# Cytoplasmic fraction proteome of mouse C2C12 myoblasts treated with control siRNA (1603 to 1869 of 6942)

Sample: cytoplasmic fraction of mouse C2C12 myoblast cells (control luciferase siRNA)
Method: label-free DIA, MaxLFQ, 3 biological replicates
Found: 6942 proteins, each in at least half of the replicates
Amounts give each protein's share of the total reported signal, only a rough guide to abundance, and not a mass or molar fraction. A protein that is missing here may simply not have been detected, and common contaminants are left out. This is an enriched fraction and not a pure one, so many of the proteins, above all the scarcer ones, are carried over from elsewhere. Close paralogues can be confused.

| Rank | Gene | Name | Amount (ppm) |
| --- | --- | --- | --- |
| 1603 | Adpgk | ADP-dependent glucokinase | 100 |
| 1604 | Trip10 | Cdc42-interacting protein 4 | 100 |
| 1605 | Ddx47 | Probable ATP-dependent RNA helicase DDX47 | 100 |
| 1606 | Ranbp3 | Ran-binding protein 3 | 100 |
| 1607 | Naxe | NAD(P)H-hydrate epimerase | 100 |
| 1608 | Magt1 | Dolichyl-diphosphooligosaccharide--protein glycosyltransferase subunit MAGT1 | 100 |
| 1609 | Mrps26 | Small ribosomal subunit protein mS26 | 100 |
| 1610 | Eci1 | Enoyl-CoA delta isomerase 1, mitochondrial | 100 |
| 1611 | Stxbp1 | Syntaxin-binding protein 1 | 100 |
| 1612 | Ddah1 | N(G),N(G)-dimethylarginine dimethylaminohydrolase 1 | 100 |
| 1613 | Pds5a | Sister chromatid cohesion protein PDS5 homolog A | 100 |
| 1614 | Pcbp4 | Poly(rC)-binding protein 4 | 100 |
| 1615 | Mybbp1a | Myb-binding protein 1A | 100 |
| 1616 | Hmox1 | Heme oxygenase 1 | 100 |
| 1617 | Mical2 | [F-actin]-monooxygenase MICAL2 | 100 |
| 1618 | Glb1 | Beta-galactosidase | 100 |
| 1619 | Bag2 | BAG family molecular chaperone regulator 2 | 100 |
| 1620 | Ndufa9 | NADH dehydrogenase [ubiquinone] 1 alpha subcomplex subunit 9, mitochondrial | 100 |
| 1621 | Wdr77 | Methylosome protein WDR77 | 100 |
| 1622 | Basp1 | Brain acid soluble protein 1 | 100 |
| 1623 | Copz1 | Coatomer subunit zeta-1 | 100 |
| 1624 | Ap3s1 | AP-3 complex subunit sigma-1 | 100 |
| 1625 | Cul1 | Cullin-1 | 100 |
| 1626 | Slc25a12 | Electrogenic aspartate/glutamate antiporter SLC25A12, mitochondrial | 100 |
| 1627 | Ptbp3 | Polypyrimidine tract-binding protein 3 | 100 |
| 1628 | Dnajc7 | DnaJ homolog subfamily C member 7 | 100 |
| 1629 | Ogt | UDP-N-acetylglucosamine--peptide N-acetylglucosaminyltransferase 110 kDa subunit | 100 |
| 1630 | Birc6 | Dual E2 ubiquitin-conjugating enzyme/E3 ubiquitin-protein ligase BIRC6 | 100 |
| 1631 | Ndufb3 | NADH dehydrogenase [ubiquinone] 1 beta subcomplex subunit 3 | 100 |
| 1632 | Klc4 | Kinesin light chain 4 | 100 |
| 1633 | Stx7 | Syntaxin-7 | 100 |
| 1634 | Hdhd2 | Haloacid dehalogenase-like hydrolase domain-containing protein 2 | 99 |
| 1635 | Fnta | Protein farnesyltransferase/geranylgeranyltransferase type-1 subunit alpha | 99 |
| 1636 | Pbk | Lymphokine-activated killer T-cell-originated protein kinase | 99 |
| 1637 | Spag9 | C-Jun-amino-terminal kinase-interacting protein 4 | 99 |
| 1638 | Mrps7 | Small ribosomal subunit protein uS7m | 99 |
| 1639 | Sqor | Sulfide:quinone oxidoreductase, mitochondrial | 99 |
| 1640 | Phldb1 | Pleckstrin homology-like domain family B member 1 | 99 |
| 1641 | Wnk1 | Serine/threonine-protein kinase WNK1 | 99 |
| 1642 | Atg7 | Ubiquitin-like modifier-activating enzyme ATG7 | 99 |
| 1643 | Prim1 | DNA primase small subunit | 99 |
| 1644 | Ccdc124 | Coiled-coil domain-containing protein 124 | 99 |
| 1645 | Fam98a | Protein FAM98A | 98 |
| 1646 | Fkbp11 | Peptidyl-prolyl cis-trans isomerase FKBP11 | 98 |
| 1647 | Sfr1 | Swi5-dependent recombination DNA repair protein 1 homolog | 98 |
| 1648 | Gatd3 | Glutamine amidotransferase-like class 1 domain-containing protein 3, mitochondrial | 98 |
| 1649 | Cdk6 | Cyclin-dependent kinase 6 | 98 |
| 1650 | Chmp1a | Charged multivesicular body protein 1a | 98 |
| 1651 | Edc4 | Enhancer of mRNA-decapping protein 4 | 98 |
| 1652 | Usp15 | Ubiquitin carboxyl-terminal hydrolase 15 | 97 |
| 1653 | Sfxn1 | Sideroflexin-1 | 97 |
| 1654 | Srpk1 | SRSF protein kinase 1 | 97 |
| 1655 | Ppp3r1 | Calcineurin subunit B type 1 | 97 |
| 1656 | Tubg1 | Tubulin gamma-1 chain | 97 |
| 1657 | Picalm | Phosphatidylinositol-binding clathrin assembly protein | 97 |
| 1658 | Ubfd1 | Ubiquitin domain-containing protein UBFD1 | 97 |
| 1659 | Trmt5 | tRNA (guanine(37)-N(1))-methyltransferase | 97 |
| 1660 | Pmpca | Mitochondrial-processing peptidase subunit alpha | 97 |
| 1661 | Ndrg2 | Protein NDRG2 | 97 |
| 1662 | Arfgap2 | ADP-ribosylation factor GTPase-activating protein 2 | 97 |
| 1663 | Gale | UDP-glucose 4-epimerase | 97 |
| 1664 | Atp5f1e | ATP synthase F(1) complex subunit epsilon, mitochondrial | 97 |
| 1665 | Psip1 | PC4 and SFRS1-interacting protein | 96 |
| 1666 | Nudcd2 | NudC domain-containing protein 2 | 96 |
| 1667 | Efl1 | Elongation factor-like GTPase 1 | 96 |
| 1668 | Echdc1 | Ethylmalonyl-CoA decarboxylase | 96 |
| 1669 | Pola1 | DNA polymerase alpha catalytic subunit | 96 |
| 1670 | Inppl1 | Phosphatidylinositol 3,4,5-trisphosphate 5-phosphatase 2 | 96 |
| 1671 | Pde6d | Retinal rod rhodopsin-sensitive cGMP 3',5'-cyclic phosphodiesterase subunit delta | 96 |
| 1672 | Tm9sf2 | Transmembrane 9 superfamily member 2 | 96 |
| 1673 | Suclg2 | Succinate--CoA ligase [GDP-forming] subunit beta, mitochondrial | 96 |
| 1674 | Golga2 | Golgin subfamily A member 2 | 96 |
| 1675 | Ndufs7 | NADH dehydrogenase [ubiquinone] iron-sulfur protein 7, mitochondrial | 96 |
| 1676 | Ndrg3 | Protein NDRG3 | 96 |
| 1677 | Ddi2 | Protein DDI1 homolog 2 | 96 |
| 1678 | Zpr1 | Zinc finger protein ZPR1 | 96 |
| 1679 | Ubl4a | Ubiquitin-like protein 4A | 96 |
| 1680 | Arih1 | E3 ubiquitin-protein ligase ARIH1 | 95 |
| 1681 | Brox | BRO1 domain-containing protein BROX | 95 |
| 1682 | Mmut | Methylmalonyl-CoA mutase, mitochondrial | 95 |
| 1683 | Dlg1 | Disks large homolog 1 | 95 |
| 1684 | Preb | Guanine nucleotide-exchange factor SEC12 | 95 |
| 1685 | Babam1 | BRISC and BRCA1-A complex member 1 | 95 |
| 1686 | Maged1 | Melanoma-associated antigen D1 | 95 |
| 1687 | Tmem43 | Transmembrane protein 43 | 95 |
| 1688 | Bag3 | BAG family molecular chaperone regulator 3 | 95 |
| 1689 | Sart3 | Spliceosome associated factor 3, U4/U6 recycling protein | 95 |
| 1690 | Skic8 | Superkiller complex protein 8 | 95 |
| 1691 | Col18a1 | Collagen alpha-1(XVIII) chain | 95 |
| 1692 | Dglucy | D-glutamate cyclase, mitochondrial | 95 |
| 1693 | Rdh11 | Retinol dehydrogenase 11 | 95 |
| 1694 | Bcat2 | Branched-chain-amino-acid aminotransferase, mitochondrial | 95 |
| 1695 | Gmppb | Mannose-1-phosphate guanylyltransferase catalytic subunit beta | 94 |
| 1696 | Rin1 | Ras and Rab interactor 1 | 94 |
| 1697 | Htra2 | Serine protease HTRA2, mitochondrial | 94 |
| 1698 | Lrrfip2 | Leucine-rich repeat flightless-interacting protein 2 | 94 |
| 1699 | Eif2b4 | Translation initiation factor eIF2B subunit delta | 94 |
| 1700 | Gbf1 | Golgi-specific brefeldin A-resistance guanine nucleotide exchange factor 1 | 94 |
| 1701 | Vps36 | Vacuolar protein-sorting-associated protein 36 | 94 |
| 1702 | Diaph1 | Protein diaphanous homolog 1 | 94 |
| 1703 | Nampt | Nicotinamide phosphoribosyltransferase | 94 |
| 1704 | Arhgef40 | Rho guanine nucleotide exchange factor 40 | 94 |
| 1705 | Ldhb | L-lactate dehydrogenase B chain | 93 |
| 1706 | Cyp20a1 | Cytochrome P450 20A1 | 93 |
| 1707 | Arpc3 | Actin-related protein 2/3 complex subunit 3 | 93 |
| 1708 | Mrpl19 | Large ribosomal subunit protein bL19m | 93 |
| 1709 | Stat2 | Signal transducer and activator of transcription 2 | 93 |
| 1710 | Setd3 | Actin-histidine N-methyltransferase | 93 |
| 1711 | Ubl5 | Ubiquitin-like protein 5 | 93 |
| 1712 | Arl6ip1 | ADP-ribosylation factor-like protein 6-interacting protein 1 | 93 |
| 1713 | Mlkl | Mixed lineage kinase domain-like protein | 93 |
| 1714 | Hspa14 | Heat shock 70 kDa protein 14 | 93 |
| 1715 | Mrpl23 | Large ribosomal subunit protein uL23m | 93 |
| 1716 | Nacc1 | Nucleus accumbens-associated protein 1 | 93 |
| 1717 | Nt5c2 | Cytosolic purine 5'-nucleotidase | 93 |
| 1718 | Nup98 | Nuclear pore complex protein Nup98-Nup96 | 93 |
| 1719 | Ndufc2 | NADH dehydrogenase [ubiquinone] 1 subunit C2 | 93 |
| 1720 | Tcaf2 | TRPM8 channel-associated factor 2 | 93 |
| 1721 | Uba3 | NEDD8-activating enzyme E1 catalytic subunit | 93 |
| 1722 | Tmem11 | Transmembrane protein 11, mitochondrial | 92 |
| 1723 | Stat1 | Signal transducer and activator of transcription 1 | 92 |
| 1724 | Igbp1 | Immunoglobulin-binding protein 1 | 92 |
| 1725 | Agps | Alkyldihydroxyacetonephosphate synthase, peroxisomal | 92 |
| 1726 | Carm1 | Histone-arginine methyltransferase CARM1 | 92 |
| 1727 | Mrpl39 | Large ribosomal subunit protein mL39 | 92 |
| 1728 | Usp4 | Ubiquitin carboxyl-terminal hydrolase 4 | 91 |
| 1729 | Mrps5 | Small ribosomal subunit protein uS5m | 91 |
| 1730 | Cdipt | CDP-diacylglycerol--inositol 3-phosphatidyltransferase | 91 |
| 1731 | Apip | Methylthioribulose-1-phosphate dehydratase | 91 |
| 1732 | Sptlc2 | Serine palmitoyltransferase 2 | 91 |
| 1733 | Usp19 | Ubiquitin carboxyl-terminal hydrolase 19 | 91 |
| 1734 | Pkn1 | Serine/threonine-protein kinase N1 | 91 |
| 1735 | Vti1b | Vesicle transport through interaction with t-SNAREs homolog 1B | 91 |
| 1736 | Dhrs7 | Dehydrogenase/reductase SDR family member 7 | 91 |
| 1737 | Apool | MICOS complex subunit Mic27 | 91 |
| 1738 | Glul | Glutamine synthetase | 91 |
| 1739 | Lgmn | Legumain | 91 |
| 1740 | Golgb1 | Golgi autoantigen, golgin subfamily b, macrogolgin 1 | 90 |
| 1741 | Serpine1 | Plasminogen activator inhibitor 1 | 90 |
| 1742 | Osbp | Oxysterol-binding protein 1 | 90 |
| 1743 | Ptk7 | Inactive tyrosine-protein kinase 7 | 90 |
| 1744 | Gpt2 | Alanine aminotransferase 2 | 90 |
| 1745 | Ube2e2 | Ubiquitin-conjugating enzyme E2 E2 | 90 |
| 1746 | Clcn5 | H(+)/Cl(-) exchange transporter 5 | 90 |
| 1747 | Tsen34 | tRNA-splicing endonuclease subunit Sen34 | 90 |
| 1748 | Ero1a | ERO1-like protein alpha | 90 |
| 1749 | Stam2 | Signal transducing adapter molecule 2 | 90 |
| 1750 | Fah | Fumarylacetoacetase | 89 |
| 1751 | Eml1 | Echinoderm microtubule-associated protein-like 1 | 89 |
| 1752 | Mthfd2 | Bifunctional methylenetetrahydrofolate dehydrogenase/cyclohydrolase, mitochondrial | 89 |
| 1753 | Map2k3 | Dual specificity mitogen-activated protein kinase kinase 3 | 89 |
| 1754 | Nfkb2 | Nuclear factor NF-kappa-B p100 subunit | 89 |
| 1755 | Rasal2 | RAS protein activator-like 2 | 89 |
| 1756 | Cacng1 | Voltage-dependent calcium channel gamma-1 subunit | 89 |
| 1757 | Tial1 | Nucleolysin TIAR | 89 |
| 1758 | Plbd2 | Putative phospholipase B-like 2 | 89 |
| 1759 | Dnajc13 | DnaJ heat shock protein family (Hsp40) member C13 | 89 |
| 1760 | Tmem87a | Transmembrane protein 87A | 89 |
| 1761 | Metap1 | Methionine aminopeptidase 1 | 89 |
| 1762 | Sorcs2 | VPS10 domain-containing receptor SorCS2 | 89 |
| 1763 | Cep170 | Centrosomal protein of 170 kDa | 89 |
| 1764 | Zw10 | Centromere/kinetochore protein zw10 homolog | 89 |
| 1765 | Fhl3 | Four and a half LIM domains protein 3 | 88 |
| 1766 | Znf598 | E3 ubiquitin-protein ligase ZNF598 | 88 |
| 1767 | Mrps27 | Small ribosomal subunit protein mS27 | 88 |
| 1768 | Slc12a4 | Solute carrier family 12 member 4 | 88 |
| 1769 | Specc1 | Cytospin-B | 88 |
| 1770 | Pkn2 | Serine/threonine-protein kinase N2 | 88 |
| 1771 | Gtf2e1 | General transcription factor IIE subunit 1 | 88 |
| 1772 | Cul5 | Cullin-5 | 88 |
| 1773 | Acox1 | Peroxisomal acyl-coenzyme A oxidase 1 | 88 |
| 1774 | Nt5dc3 | 5'-nucleotidase domain-containing protein 3 | 88 |
| 1775 | Mtpn | Myotrophin | 88 |
| 1776 | Ptrh2 | Peptidyl-tRNA hydrolase 2, mitochondrial | 88 |
| 1777 | Zc3hav1 | Zinc finger CCCH-type antiviral protein 1 | 87 |
| 1778 | Mecr | Enoyl-[acyl-carrier-protein] reductase, mitochondrial | 87 |
| 1779 | Elp3 | Elongator complex protein 3 | 87 |
| 1780 | Igfbp2 | Insulin-like growth factor-binding protein 2 | 87 |
| 1781 | Smurf1 | E3 ubiquitin-protein ligase SMURF1 | 87 |
| 1782 | Nfu1 | NFU1 iron-sulfur cluster scaffold homolog, mitochondrial | 87 |
| 1783 | Naxd | ATP-dependent (S)-NAD(P)H-hydrate dehydratase | 87 |
| 1784 | Ndrg1 | Protein NDRG1 | 87 |
| 1785 | Pno1 | RNA-binding protein PNO1 | 87 |
| 1786 | Sec63 | Translocation protein SEC63 homolog | 87 |
| 1787 | Kif1b | Kinesin-like protein KIF1B | 87 |
| 1788 | Atg3 | Ubiquitin-like-conjugating enzyme ATG3 | 87 |
| 1789 | Ppt1 | Palmitoyl-protein thioesterase 1 | 87 |
| 1790 | Trnt1 | CCA tRNA nucleotidyltransferase 1, mitochondrial | 87 |
| 1791 | Cpne3 | Copine-3 | 87 |
| 1792 | Prpsap2 | Phosphoribosyl pyrophosphate synthase-associated protein 2 | 87 |
| 1793 | Alox5 | Polyunsaturated fatty acid 5-lipoxygenase | 87 |
| 1794 | Uap1 | UDP-N-acetylhexosamine pyrophosphorylase | 87 |
| 1795 | Acy1 | Aminoacylase-1 | 87 |
| 1796 | Fstl1 | Follistatin-related protein 1 | 87 |
| 1797 | Nucks1 | Nuclear ubiquitous casein and cyclin-dependent kinase substrate 1 | 87 |
| 1798 | Huwe1 | E3 ubiquitin-protein ligase HUWE1 | 87 |
| 1799 | Palm | Paralemmin-1 | 87 |
| 1800 | Map1a | Microtubule-associated protein 1A | 86 |
| 1801 | Fmr1 | Fragile X messenger ribonucleoprotein 1 | 86 |
| 1802 | Arsb | Arylsulfatase B | 86 |
| 1803 | Psmg2 | Proteasome assembly chaperone 2 | 86 |
| 1804 | Cdh2 | Cadherin-2 | 86 |
| 1805 | Nup62 | Nuclear pore glycoprotein p62 | 86 |
| 1806 | Papola | Poly(A) polymerase alpha | 86 |
| 1807 | Ubap1 | Ubiquitin-associated protein 1 | 86 |
| 1808 | Cttnbp2nl | CTTNBP2 N-terminal-like protein | 86 |
| 1809 | Cpt2 | Carnitine O-palmitoyltransferase 2, mitochondrial | 86 |
| 1810 | Mrpl18 | Large ribosomal subunit protein uL18m | 86 |
| 1811 | Col3a1 | Collagen alpha-1(III) chain | 86 |
| 1812 | Strn | Striatin | 86 |
| 1813 | Thada | tRNA (32-2'-O)-methyltransferase regulator THADA | 86 |
| 1814 | Ppat | Amidophosphoribosyltransferase | 86 |
| 1815 | Itpr3 | Inositol 1,4,5-trisphosphate-gated calcium channel ITPR3 | 86 |
| 1816 | Vps11 | Vacuolar protein sorting-associated protein 11 homolog | 86 |
| 1817 | Fam114a2 | Protein FAM114A2 | 86 |
| 1818 | Ube3c | Ubiquitin-protein ligase E3C | 86 |
| 1819 | Mrpl3 | Large ribosomal subunit protein uL3m | 86 |
| 1820 | Ermp1 | Endoplasmic reticulum metallopeptidase 1 | 86 |
| 1821 | Igf2r | Cation-independent mannose-6-phosphate receptor | 85 |
| 1822 | Gmppa | Mannose-1-phosphate guanylyltransferase regulatory subunit alpha | 85 |
| 1823 | Tradd | Tumor necrosis factor receptor type 1-associated DEATH domain protein | 85 |
| 1824 | Ddx46 | Probable ATP-dependent RNA helicase DDX46 | 85 |
| 1825 | Elmo2 | Engulfment and cell motility protein 2 | 85 |
| 1826 | Uba5 | Ubiquitin-like modifier-activating enzyme 5 | 85 |
| 1827 | Polr1c | DNA-directed RNA polymerases I and III subunit RPAC1 | 85 |
| 1828 | Vasp | Vasodilator-stimulated phosphoprotein | 85 |
| 1829 | Dhx29 | ATP-dependent RNA helicase DHX29 | 85 |
| 1830 | Bysl | Bystin | 85 |
| 1831 | Gpd1l | Glycerol-3-phosphate dehydrogenase 1-like protein | 85 |
| 1832 | Dap | Death-associated protein 1 | 85 |
| 1833 | Cpsf7 | Cleavage and polyadenylation specificity factor subunit 7 | 85 |
| 1834 | Fhl2 | Four and a half LIM domains protein 2 | 85 |
| 1835 | Rab5b | Ras-related protein Rab-5B | 85 |
| 1836 | Eci2 | Enoyl-CoA delta isomerase 2 | 85 |
| 1837 | Bicd2 | Protein bicaudal D homolog 2 | 85 |
| 1838 | Npm3 | Nucleoplasmin-3 | 85 |
| 1839 | Lnpk | Endoplasmic reticulum junction formation protein lunapark | 85 |
| 1840 | Ppp2r5c | Serine/threonine-protein phosphatase 2A 56 kDa regulatory subunit gamma isoform | 85 |
| 1841 | Gpaa1 | GPI-anchor transamidase component GPAA1 | 85 |
| 1842 | Agl | Glycogen debranching enzyme | 85 |
| 1843 | Map2k2 | Dual specificity mitogen-activated protein kinase kinase 2 | 85 |
| 1844 | Rbm33 | RNA-binding protein 33 | 84 |
| 1845 | Txlna | Alpha-taxilin | 84 |
| 1846 | Diaph2 | Protein diaphanous homolog 2 | 84 |
| 1847 | Pir | Pirin | 84 |
| 1848 | Gsk3a | Glycogen synthase kinase-3 alpha | 84 |
| 1849 | Dhx36 | ATP-dependent DNA/RNA helicase DHX36 | 84 |
| 1850 | Chmp3 | Charged multivesicular body protein 3 | 84 |
| 1851 | Herc4 | Probable E3 ubiquitin-protein ligase HERC4 | 84 |
| 1852 | Rab23 | Ras-related protein Rab-23 | 84 |
| 1853 | Snx18 | Sorting nexin-18 | 84 |
| 1854 | Zc3h6 | Zinc finger CCCH domain-containing protein 6 | 84 |
| 1855 | Impdh1 | Inosine-5'-monophosphate dehydrogenase 1 | 84 |
| 1856 | Pin4 | Peptidyl-prolyl cis-trans isomerase NIMA-interacting 4 | 84 |
| 1857 | Ptp4a1 | Protein tyrosine phosphatase type IVA 1 | 84 |
| 1858 | Luzp1 | Leucine zipper protein 1 | 83 |
| 1859 | Tollip | Toll-interacting protein | 83 |
| 1860 | Hnrnpul1 | Heterogeneous nuclear ribonucleoprotein U-like protein 1 | 83 |
| 1861 | Wdhd1 | WD repeat and HMG-box DNA-binding protein 1 | 83 |
| 1862 | Ptpn1 | Tyrosine-protein phosphatase non-receptor type 1 | 83 |
| 1863 | Sf3b1 | Splicing factor 3B subunit 1 | 83 |
| 1864 | Dclk1 | Serine/threonine-protein kinase DCLK1 | 83 |
| 1865 | Pxn | Paxillin | 83 |
| 1866 | Mrpl46 | Large ribosomal subunit protein mL46 | 83 |
| 1867 | Ttc1 | Tetratricopeptide repeat protein 1 | 83 |
| 1868 | Dctn6 | Dynactin subunit 6 | 83 |
| 1869 | Otud6b | Deubiquitinase OTUD6B | 83 |